PC 19:1_16:0

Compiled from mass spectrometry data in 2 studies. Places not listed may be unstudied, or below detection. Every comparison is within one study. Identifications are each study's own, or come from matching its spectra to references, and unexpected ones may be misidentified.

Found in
U2OS cells (Homo sapiens)  1 study
bone marrow-derived macrophages (Mus musculus)  1 study

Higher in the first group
bone marrow-derived macrophages from mice | LPS plus IFNγ vs untreated | 2× (n=4)